== Proteome of human patient-derived glioblastoma stem cells carrying a control vector [1-408 of 2452] ==

Glioblastoma stem cells are a self-renewing, tumour-initiating subpopulation isolated from patient glioblastomas and grown as stem-like cultures. These cells carry a control vector and serve as the reference for a LAMP2A knockdown. LAMP2A is the lysosomal membrane receptor for chaperone-mediated autophagy. Whole-cell protein was digested and measured by label-free mass spectrometry.

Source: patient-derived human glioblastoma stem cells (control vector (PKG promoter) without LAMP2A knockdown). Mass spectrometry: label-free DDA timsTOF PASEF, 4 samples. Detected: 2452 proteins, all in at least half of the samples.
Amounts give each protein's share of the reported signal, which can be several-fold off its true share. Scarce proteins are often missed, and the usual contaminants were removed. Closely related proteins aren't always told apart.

gene	description	share (%)
VIM	Vimentin	10
ACTG1	Actin, cytoplasmic 2	5.1
H4C1	Histone H4	4
H2BC14/H2BC15/H2BC9/…	Histone H2B type 1-M	2
H2AC20/H2AC18	Histone H2A type 2-C	2
HSPD1	60 kDa heat shock protein, mitochondrial	1.5
LMNA	Prelamin-A/C	1.4
HSPA5	Endoplasmic reticulum chaperone BiP	1.2
ACTN4	Alpha-actinin-4	1.1
ATP5F1B	ATP synthase F(1) complex subunit beta, mitochondrial	1.1
H3C15	Histone H3.2	0.82
SLC25A6	ADP/ATP translocase 3	0.81
PLEC	Plectin	0.77
NES	Nestin	0.76
ANXA2/ANXA2P2	Annexin A2	0.72
HSP90B1	Endoplasmin	0.72
H1-2	Histone H1.2	0.66
HSPA9	Stress-70 protein, mitochondrial	0.58
HNRNPU	Heterogeneous nuclear ribonucleoprotein U	0.57
CANX	Calnexin	0.56
P4HB	Protein disulfide-isomerase	0.55
HSPA8	Heat shock cognate 71 kDa protein	0.54
ATP5F1A	ATP synthase F(1) complex subunit alpha, mitochondrial	0.51
TUBA1B	Tubulin alpha-1B chain	0.5
HNRNPC	Heterogeneous nuclear ribonucleoproteins C1/C2	0.5
LGALS1	Galectin-1	0.49
ACTA1/ACTC1/ACTG2/…	Actin, alpha skeletal muscle	0.48
NPM1	Nucleophosmin	0.48
FLNA	Filamin-A	0.47
CLTC	Clathrin heavy chain 1	0.43
CALR	Calreticulin	0.43
HNRNPA2B1	Heterogeneous nuclear ribonucleoproteins A2/B1	0.43
MYH9	Myosin-9	0.42
DHX9	ATP-dependent RNA helicase A	0.39
TUBB4B	Tubulin beta-4B chain	0.39
PRKDC	DNA-dependent protein kinase catalytic subunit	0.39
CD44	CD44 antigen	0.37
LMNB1	Lamin-B1	0.37
RPN1	Dolichyl-diphosphooligosaccharide--protein glycosyltransferase subunit 1	0.37
PDIA3	Protein disulfide-isomerase A3	0.36
GANAB	Neutral alpha-glucosidase AB	0.35
SPTBN1	Spectrin beta chain, non-erythrocytic 1	0.33
ATP1A1	Sodium/potassium-transporting ATPase subunit alpha-1	0.33
VCP	Transitional endoplasmic reticulum ATPase	0.32
MATR3	Matrin-3	0.31
MYOF	Myoferlin	0.31
GAPDH	Glyceraldehyde-3-phosphate dehydrogenase	0.31
HNRNPK	Heterogeneous nuclear ribonucleoprotein K	0.31
AHNAK	Neuroblast differentiation-associated protein AHNAK	0.31
HNRNPM	Heterogeneous nuclear ribonucleoprotein M	0.31
SPTAN1	Spectrin alpha chain, non-erythrocytic 1	0.3
MDH2	Malate dehydrogenase, mitochondrial	0.3
HNRNPA1/HNRNPA1L2	Heterogeneous nuclear ribonucleoprotein A1	0.29
LRPPRC	Leucine-rich PPR motif-containing protein, mitochondrial	0.29
MSN	Moesin	0.27
PTBP1	Polypyrimidine tract-binding protein 1	0.26
NONO	Non-POU domain-containing octamer-binding protein	0.26
EEF1A1P5/EEF1A1	Putative elongation factor 1-alpha-like 3	0.26
HNRNPH1	Heterogeneous nuclear ribonucleoprotein H	0.25
PHB2	Prohibitin-2	0.25
CKAP4	Cytoskeleton-associated protein 4	0.24
ACTN1	Alpha-actinin-1	0.23
RPN2	Dolichyl-diphosphooligosaccharide--protein glycosyltransferase subunit 2	0.23
HSP90AA1	Heat shock protein HSP 90-alpha	0.23
HNRNPL	Heterogeneous nuclear ribonucleoprotein L	0.22
SLC25A3	Solute carrier family 25 member 3	0.22
SFPQ	Splicing factor, proline- and glutamine-rich	0.22
MACROH2A1	Core histone macro-H2A.1	0.21
DDX5	Probable ATP-dependent RNA helicase DDX5	0.21
GPD2	Glycerol-3-phosphate dehydrogenase, mitochondrial	0.21
ENO1	Alpha-enolase	0.21
RBMX	RNA-binding motif protein, X chromosome	0.21
CS	Citrate synthase, mitochondrial	0.19
VDAC2	Non-selective voltage-gated ion channel VDAC2	0.19
HADHA	Trifunctional enzyme subunit alpha, mitochondrial	0.19
SLC25A5	ADP/ATP translocase 2	0.19
SYNCRIP	Heterogeneous nuclear ribonucleoprotein Q	0.19
SLC2A1	Solute carrier family 2, facilitated glucose transporter member 1	0.18
HLA-A	HLA class I histocompatibility antigen, A alpha chain	0.18
PKM	Pyruvate kinase PKM	0.18
CYB5R3	NADH-cytochrome b5 reductase 3	0.18
PDIA4	Protein disulfide-isomerase A4	0.18
DHCR24	Delta(24)-sterol reductase	0.17
SERPINH1	Serpin H1	0.17
PRPF8	Pre-mRNA-processing-splicing factor 8	0.17
VDAC1	Non-selective voltage-gated ion channel VDAC1	0.17
GOT2	Aspartate aminotransferase, mitochondrial	0.17
IMMT	MICOS complex subunit MIC60	0.17
ESYT1	Extended synaptotagmin-1	0.17
PDIA6	Protein disulfide-isomerase A6	0.16
TOP2A	DNA topoisomerase 2-alpha	0.16
DNAJC13	DnaJ homolog subfamily C member 13	0.16
EPHA2	Ephrin type-A receptor 2	0.16
ACO2	Aconitate hydratase, mitochondrial	0.16
HK1	Hexokinase-1	0.16
GNAI2	Guanine nucleotide-binding protein G(i) subunit alpha-2	0.15
PHB1	Prohibitin 1	0.15
PRKCSH	Glucosidase 2 subunit beta	0.15
PYGB	Glycogen phosphorylase, brain form	0.15
TUFM	Elongation factor Tu, mitochondrial	0.15
ILF3	Interleukin enhancer-binding factor 3	0.15
HNRNPR	Heterogeneous nuclear ribonucleoprotein R	0.15
KTN1	Kinectin	0.15
HSP90AB1	Heat shock protein HSP 90-beta	0.15
SLC3A2	Amino acid transporter heavy chain SLC3A2	0.15
ITGA3	Integrin alpha-3	0.14
CTSD	Cathepsin D	0.14
ITGB1	Integrin beta-1	0.14
RRBP1	Ribosome-binding protein 1	0.14
ATP5PB	ATP synthase peripheral stalk subunit b, mitochondrial	0.14
HSD17B4	Peroxisomal multifunctional enzyme type 2	0.14
RAB5C	Ras-related protein Rab-5C	0.14
ILF2	Interleukin enhancer-binding factor 2	0.14
SUPT16H	FACT complex subunit SPT16	0.14
H2BC21/H2BC3/H2BC17/…	Histone H2B type 2-E	0.14
RTN4	Reticulon-4	0.14
HNRNPD	Heterogeneous nuclear ribonucleoprotein D0	0.14
HYOU1	Hypoxia up-regulated protein 1	0.13
TMPO	Lamina-associated polypeptide 2, isoforms beta/gamma	0.13
DDX39B	Spliceosome RNA helicase DDX39B	0.13
CALU	Calumenin	0.13
IQGAP1	Ras GTPase-activating-like protein IQGAP1	0.13
SSRP1	FACT complex subunit SSRP1	0.13
HNRNPAB	Heterogeneous nuclear ribonucleoprotein A/B	0.13
BCAP31	B-cell receptor-associated protein 31	0.13
LMNB2	Lamin-B2	0.13
ATP2A2	Sarcoplasmic/endoplasmic reticulum calcium ATPase 2	0.13
FH	Fumarate hydratase, mitochondrial	0.12
DDOST	Dolichyl-diphosphooligosaccharide--protein glycosyltransferase 48 kDa subunit	0.12
AIFM1	Apoptosis-inducing factor 1, mitochondrial	0.12
GNB1	Guanine nucleotide-binding protein G(I)/G(S)/G(T) subunit beta-1	0.12
GLUD1/GLUD2	Glutamate dehydrogenase 1, mitochondrial	0.12
APMAP	Adipocyte plasma membrane-associated protein	0.12
RAB7A	Ras-related protein Rab-7a	0.12
LAMP2	Lysosome-associated membrane glycoprotein 2	0.12
CAVIN1	Caveolae-associated protein 1	0.12
H2AZ2/H2AZ1	Histone H2A.V	0.12
STOML2	Stomatin-like protein 2, mitochondrial	0.12
HNRNPA3	Heterogeneous nuclear ribonucleoprotein A3	0.12
TRIM28	Transcription intermediary factor 1-beta	0.12
NUP93	Nuclear pore complex protein Nup93	0.11
TKT	Transketolase	0.11
RAB1B/RAB1C	Ras-related protein Rab-1B	0.11
PARP1	Poly [ADP-ribose] polymerase 1	0.11
SHMT2	Serine hydroxymethyltransferase, mitochondrial	0.11
ACSL3	Fatty acid CoA ligase Acsl3	0.11
HSPA1B/HSPA1A	Heat shock 70 kDa protein 1B	0.11
NNT	NAD(P) transhydrogenase, mitochondrial	0.11
KPNB1	Importin subunit beta-1	0.11
EMD	Emerin	0.11
CSE1L	Exportin-2	0.11
RAB2A	Ras-related protein Rab-2A	0.11
DDX3X/DDX3Y	ATP-dependent RNA helicase DDX3X	0.11
LRRC59	Leucine-rich repeat-containing protein 59	0.1
SNRNP200	U5 small nuclear ribonucleoprotein 200 kDa helicase	0.1
PTPN1	Tyrosine-protein phosphatase non-receptor type 1	0.1
HSD17B10	3-hydroxyacyl-CoA dehydrogenase type-2	0.1
TRAP1	Heat shock protein 75 kDa, mitochondrial	0.1
ANXA1	Annexin A1	0.1
CORO1C	Coronin-1C	0.1
YWHAZ	14-3-3 protein zeta/delta	0.1
PABPC1	Polyadenylate-binding protein 1	0.1
CTNNA1	Catenin alpha-1	0.1
UQCRC1	Cytochrome b-c1 complex subunit 1, mitochondrial	0.099
PPIB	Peptidyl-prolyl cis-trans isomerase B	0.097
TUBB	Tubulin beta chain	0.097
EEA1	Early endosome antigen 1	0.096
IDH2	Isocitrate dehydrogenase [NADP], mitochondrial	0.096
ACOT9	Acyl-coenzyme A thioesterase 9, mitochondrial	0.096
UQCRC2	Cytochrome b-c1 complex subunit 2, mitochondrial	0.096
HMGN2	Non-histone chromosomal protein HMG-17	0.096
EFTUD2	116 kDa U5 small nuclear ribonucleoprotein component	0.096
XRCC5	X-ray repair cross-complementing protein 5	0.095
MYO1C	Unconventional myosin-Ic	0.093
SRSF1	Serine/arginine-rich splicing factor 1	0.093
RPL4	Large ribosomal subunit protein uL4	0.092
S100A10	Protein S100-A10	0.092
RPL6	Large ribosomal subunit protein eL6	0.092
RAP1B/RAP1BL	Ras-related protein Rap-1b	0.092
ATP5F1C	ATP synthase F(1) complex subunit gamma, mitochondrial	0.091
NSDHL	Sterol-4-alpha-carboxylate 3-dehydrogenase, decarboxylating	0.09
RPL7	Large ribosomal subunit protein uL30	0.089
TPR	Nucleoprotein TPR	0.089
PDHB	Pyruvate dehydrogenase E1 component subunit beta, mitochondrial	0.089
SNRPD1	Small nuclear ribonucleoprotein Sm D1	0.089
RALY	RNA-binding protein Raly	0.089
ATP5MF	ATP synthase F(0) complex subunit f, mitochondrial	0.088
RPLP0/RPLP0P6	Large ribosomal subunit protein uL10	0.088
CCT3	T-complex protein 1 subunit gamma	0.087
SFXN1	Sideroflexin-1	0.087
ERP29	Endoplasmic reticulum resident protein 29	0.087
PRDX4	Peroxiredoxin-4	0.086
SF3B1	Splicing factor 3B subunit 1	0.086
LDHA	L-lactate dehydrogenase A chain	0.086
OGDH	2-oxoglutarate dehydrogenase complex component E1	0.085
TOP1	DNA topoisomerase 1	0.085
ATP1B3	Sodium/potassium-transporting ATPase subunit beta-3	0.085
SLC1A5	Neutral amino acid transporter B(0)	0.084
NT5E	5'-nucleotidase	0.084
DDX17	Probable ATP-dependent RNA helicase DDX17	0.084
G3BP1	Ras GTPase-activating protein-binding protein 1	0.083
LSS	Lanosterol synthase	0.082
HADH	Hydroxyacyl-coenzyme A dehydrogenase, mitochondrial	0.082
TOMM22	Mitochondrial import receptor subunit TOM22 homolog	0.082
SND1	Staphylococcal nuclease domain-containing protein 1	0.081
RPL3	Large ribosomal subunit protein uL3	0.081
CAV1	Caveolin-1	0.081
TXNDC5	Thioredoxin domain-containing protein 5	0.08
EBP	3-beta-hydroxysteroid-Delta(8),Delta(7)-isomerase	0.08
SF3B3	Splicing factor 3B subunit 3	0.08
CCT8	T-complex protein 1 subunit theta	0.079
LONP1	Lon protease homolog, mitochondrial	0.079
GNAS	Guanine nucleotide-binding protein G(s) subunit alpha isoforms XLas	0.079
DECR1	2,4-dienoyl-CoA reductase [(3E)-enoyl-CoA-producing], mitochondrial	0.079
ALDH18A1	Delta-1-pyrroline-5-carboxylate synthase	0.078
POR	NADPH--cytochrome P450 reductase	0.078
HADHB	Trifunctional enzyme subunit beta, mitochondrial	0.077
TCP1	T-complex protein 1 subunit alpha	0.077
SEC22B	Vesicle-trafficking protein SEC22b	0.077
RCN1	Reticulocalbin-1	0.077
TMEM43	Transmembrane protein 43	0.077
LDHB	L-lactate dehydrogenase B chain	0.077
HMGA1	High mobility group protein HMG-I/HMG-Y	0.076
CNP	2',3'-cyclic-nucleotide 3'-phosphodiesterase	0.076
RPL15	Large ribosomal subunit protein eL15	0.075
CD70	CD70 antigen	0.075
CCT2	T-complex protein 1 subunit beta	0.074
DBN1	Drebrin	0.074
ALYREF	THO complex subunit 4	0.074
ATP5PO	ATP synthase peripheral stalk subunit OSCP, mitochondrial	0.074
UGGT1	UDP-glucose:glycoprotein glucosyltransferase 1	0.073
CTNNB1	Catenin beta-1	0.073
OAT	Ornithine aminotransferase, mitochondrial	0.073
MYL6	Myosin light polypeptide 6	0.073
EPB41L2	Band 4.1-like protein 2	0.072
NUMA1	Nuclear mitotic apparatus protein 1	0.072
EIF4A3	Eukaryotic initiation factor 4A-III	0.072
PSIP1	PC4 and SFRS1-interacting protein	0.071
LETM1	Mitochondrial proton/calcium exchanger protein	0.07
RAB14	Ras-related protein Rab-14	0.07
MTCH2	Mitochondrial carrier homolog 2	0.07
NOP56	Nucleolar protein 56	0.07
ALCAM	CD166 antigen	0.07
EZR	Ezrin	0.069
C1QBP	Complement component 1 Q subcomponent-binding protein, mitochondrial	0.068
GNG12	Guanine nucleotide-binding protein G(I)/G(S)/G(O) subunit gamma-12	0.068
PPP1CB	Serine/threonine-protein phosphatase PP1-beta catalytic subunit	0.068
XRCC6	X-ray repair cross-complementing protein 6	0.068
YWHAE	14-3-3 protein epsilon	0.068
RAN	GTP-binding nuclear protein Ran	0.068
SRSF7	Serine/arginine-rich splicing factor 7	0.067
CTNND1	Catenin delta-1	0.067
AP2B1	AP-2 complex subunit beta	0.067
SLC25A1	Tricarboxylate transport protein, mitochondrial	0.066
NSF	Vesicle-fusing ATPase	0.066
ATL3	Atlastin-3	0.066
ELAVL1	ELAV-like protein 1	0.066
TOMM70	Mitochondrial import receptor subunit TOM70	0.065
SLC25A11	Mitochondrial 2-oxoglutarate/malate carrier protein	0.065
SMIM20	Small integral membrane protein 20	0.065
SLC25A24	Mitochondrial adenyl nucleotide antiporter SLC25A24	0.064
NUP210	Nuclear pore membrane glycoprotein 210	0.064
CYB5B	Cytochrome b5 type B	0.064
EEF1G	Elongation factor 1-gamma	0.064
ACADVL	Very long-chain specific acyl-CoA dehydrogenase, mitochondrial	0.064
LIMA1	LIM domain and actin-binding protein 1	0.063
TFRC	Transferrin receptor protein 1	0.063
PGRMC1	Membrane-associated progesterone receptor component 1	0.063
MARCKS	Myristoylated alanine-rich C-kinase substrate	0.063
ACAT1	Acetyl-CoA acetyltransferase, mitochondrial	0.063
TUBB2B	Tubulin beta-2B chain	0.063
HSPA6	Heat shock 70 kDa protein 6	0.062
FDFT1	Squalene synthase	0.062
SSR4	Translocon-associated protein subunit delta	0.062
BSG	Basigin	0.061
PLOD1	Procollagen-lysine,2-oxoglutarate 5-dioxygenase 1	0.061
SNRNP70	U1 small nuclear ribonucleoprotein 70 kDa	0.061
TRA2B	Transformer-2 protein homolog beta	0.061
VAPB	Vesicle-associated membrane protein-associated protein B/C	0.061
SURF4	Surfeit locus protein 4	0.061
HACD3	Very-long-chain (3R)-3-hydroxyacyl-CoA dehydratase 3	0.061
RPSA	Small ribosomal subunit protein uS2	0.061
IDH3A	Isocitrate dehydrogenase [NAD] subunit alpha, mitochondrial	0.06
RPL7A	Large ribosomal subunit protein eL8	0.06
YBX1	Y-box-binding protein 1	0.06
GGH	Gamma-glutamyl hydrolase	0.059
VDAC3	Non-selective voltage-gated ion channel VDAC3	0.059
SRRM2	Serine/arginine repetitive matrix protein 2	0.059
TIMM44	Mitochondrial import inner membrane translocase subunit TIM44	0.059
NCL	Nucleolin	0.059
SACM1L	Phosphatidylinositol-3-phosphatase SAC1	0.059
EPHX1	Epoxide hydrolase 1	0.058
ARL6IP5	PRA1 family protein 3	0.058
ZMPSTE24	CAAX prenyl protease 1 homolog	0.058
NOMO1	BOS complex subunit NOMO1	0.058
ABCD3	ATP-binding cassette sub-family D member 3	0.058
H1-5	Histone H1.5	0.058
CHD4	Chromodomain-helicase-DNA-binding protein 4	0.057
SF3B2	Splicing factor 3B subunit 2	0.057
SORBS2	Sorbin and SH3 domain-containing protein 2	0.057
ALDOA	Fructose-bisphosphate aldolase A	0.057
HM13	Signal peptide peptidase	0.057
H3-3A	Histone H3.3	0.056
HNRNPUL2	Heterogeneous nuclear ribonucleoprotein U-like protein 2	0.056
IPO5	Importin-5	0.056
MAP1B	Microtubule-associated protein 1B	0.056
CALM1	Calmodulin	0.055
DHX15	ATP-dependent RNA helicase DHX15	0.055
RPS7	Small ribosomal subunit protein eS7	0.055
ERLIN2	Erlin-2	0.055
NCEH1	Neutral cholesterol ester hydrolase 1	0.055
PLOD2	Procollagen-lysine,2-oxoglutarate 5-dioxygenase 2	0.055
COX4I1	Cytochrome c oxidase subunit 4 isoform 1, mitochondrial	0.054
SNRPD3	Small nuclear ribonucleoprotein Sm D3	0.054
RPL23A	Large ribosomal subunit protein uL23	0.054
ALDH2	Aldehyde dehydrogenase, mitochondrial	0.053
KHDRBS1	KH domain-containing, RNA-binding, signal transduction-associated protein 1	0.053
CCT5	T-complex protein 1 subunit epsilon	0.053
CCT6A	T-complex protein 1 subunit zeta	0.053
FAF2	FAS-associated factor 2	0.053
FBL	rRNA 2'-O-methyltransferase fibrillarin	0.052
BCLAF1	Bcl-2-associated transcription factor 1	0.052
RBM14	RNA-binding protein 14	0.052
CPT1A	Carnitine O-palmitoyltransferase 1, liver isoform	0.052
SRSF3	Serine/arginine-rich splicing factor 3	0.052
PUF60	Poly(U)-binding-splicing factor PUF60	0.052
FLOT2	Flotillin-2	0.052
HSD17B12	Very-long-chain 3-oxoacyl-CoA reductase	0.051
SMC3	Structural maintenance of chromosomes protein 3	0.051
PSAP	Prosaposin	0.051
PITRM1	Presequence protease, mitochondrial	0.051
IARS2	Isoleucine--tRNA ligase, mitochondrial	0.051
ATP2B4	Plasma membrane calcium-transporting ATPase 4	0.051
CKB	Creatine kinase B-type	0.05
NOP58	Nucleolar protein 58	0.05
HMOX2	Heme oxygenase 2	0.05
RPS4X	Small ribosomal subunit protein eS4, X isoform	0.05
U2AF2	Splicing factor U2AF 65 kDa subunit	0.049
RPL13	Large ribosomal subunit protein eL13	0.049
ERH	Enhancer of rudimentary homolog	0.049
RAB6A	Ras-related protein Rab-6A	0.049
ATP5PD	ATP synthase peripheral stalk subunit d, mitochondrial	0.049
UBA1	Ubiquitin-like modifier-activating enzyme 1	0.049
PRPF19	Pre-mRNA-processing factor 19	0.049
CCT4	T-complex protein 1 subunit delta	0.049
AGPS	Alkyldihydroxyacetonephosphate synthase, peroxisomal	0.049
DHCR7	7-dehydrocholesterol reductase	0.049
MYH10	Myosin-10	0.048
RPS3	Small ribosomal subunit protein uS3	0.048
EIF4A1	Eukaryotic initiation factor 4A-I	0.048
MMUT	Methylmalonyl-CoA mutase, mitochondrial	0.048
FUS	RNA-binding protein FUS	0.048
OXCT1	Succinyl-CoA:3-ketoacid coenzyme A transferase 1, mitochondrial	0.048
PPP2R1A	Serine/threonine-protein phosphatase 2A 65 kDa regulatory subunit A alpha isoform	0.047
RAB11B/RAB11A	Ras-related protein Rab-11B	0.047
ARF4	ADP-ribosylation factor 4	0.047
ETFA	Electron transfer flavoprotein subunit alpha, mitochondrial	0.047
ADAR	Double-stranded RNA-specific adenosine deaminase	0.047
CCAR2	Cell cycle and apoptosis regulator protein 2	0.047
RPL18	Large ribosomal subunit protein eL18	0.046
UTRN	Utrophin	0.046
DDX21	Nucleolar RNA helicase 2	0.046
COLGALT1	Procollagen galactosyltransferase 1	0.046
VAPA	Vesicle-associated membrane protein-associated protein A	0.046
TMED10	Transmembrane emp24 domain-containing protein 10	0.045
DLD	Dihydrolipoyl dehydrogenase, mitochondrial	0.045
PLS3	Plastin-3	0.045
CCT7	T-complex protein 1 subunit eta	0.045
ERAP1	Endoplasmic reticulum aminopeptidase 1	0.045
LNPEP	Leucyl-cystinyl aminopeptidase	0.044
RALA	Ras-related protein Ral-A	0.044
EEF2	Elongation factor 2	0.044
FLOT1	Flotillin-1	0.044
RCN2	Reticulocalbin-2	0.044
SRPRB	Signal recognition particle receptor subunit beta	0.044
SMARCA5	SWI/SNF-related matrix-associated actin-dependent regulator of chromatin subfamily A member 5	0.044
RPS27A/UBA52/UBB/…	Ubiquitin-ribosomal protein eS31 fusion protein	0.043
SAFB	Scaffold attachment factor B1	0.043
NDUFS2	NADH dehydrogenase [ubiquinone] iron-sulfur protein 2, mitochondrial	0.043
RHOA	Transforming protein RhoA	0.043
STT3B	Dolichyl-diphosphooligosaccharide--protein glycosyltransferase subunit STT3B	0.043
CYC1	Cytochrome c1, heme protein, mitochondrial	0.043
HNRNPDL	Heterogeneous nuclear ribonucleoprotein D-like	0.043
HNRNPA0	Heterogeneous nuclear ribonucleoprotein A0	0.043
RPS9	Small ribosomal subunit protein uS4	0.043
CAT	Catalase	0.043
THRAP3	Thyroid hormone receptor-associated protein 3	0.043
RPS10/RPS10P5	Small ribosomal subunit protein eS10	0.042
MOGS	Mannosyl-oligosaccharide glucosidase	0.042
HLA-B	HLA class I histocompatibility antigen, B alpha chain	0.042
H2AX	Histone H2AX	0.042
KHSRP	Far upstream element-binding protein 2	0.041
PLOD3	Multifunctional procollagen lysine hydroxylase and glycosyltransferase LH3	0.041
GLS	Glutaminase kidney isoform, mitochondrial	0.041
PPIA	Peptidyl-prolyl cis-trans isomerase A	0.041
SDHA	Succinate dehydrogenase [ubiquinone] flavoprotein subunit, mitochondrial	0.041
FXR1	RNA-binding protein FXR1	0.041
P3H1	Prolyl 3-hydroxylase 1	0.041
FASN	Fatty acid synthase	0.041
RPL18A	Large ribosomal subunit protein eL20	0.041
YWHAB	14-3-3 protein beta/alpha	0.04
ME2	NAD-dependent malic enzyme, mitochondrial	0.04
ACAA1	3-ketoacyl-CoA thiolase, peroxisomal	0.04
NAP1L1	Nucleosome assembly protein 1-like 1	0.04
RPL17	Large ribosomal subunit protein uL22	0.04
TNPO1	Transportin-1	0.039
RUVBL2	RuvB-like 2	0.039
RANGAP1	Ran GTPase-activating protein 1	0.039

Vimentin leads the list, and the neural stem and progenitor marker nestin and the stem-cell surface marker CD44 are also high, which fits the mesenchymal-like, stem-like character of these cultures. Histones, ER chaperones and mitochondrial ATP synthase subunits make up much of the rest of the top.